== Ints11 (Integrator complex subunit 11), Cricetulus griseus [G3I420] ==

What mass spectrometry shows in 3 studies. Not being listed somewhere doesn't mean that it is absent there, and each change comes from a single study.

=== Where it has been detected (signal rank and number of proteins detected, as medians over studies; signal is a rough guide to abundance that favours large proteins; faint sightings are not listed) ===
CHO-K1GS cells — rank 2200 of 4700 (1 study)
CHO-K1 cells — rank 2300 of 4200 (2 studies, 1800 to 2900)

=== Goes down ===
non-antibody-producing CHO-K1GS cells grown in shake-flask culture; stationary phase (168 h) vs exponential growth phase (96 h): 1.6-fold (n=4)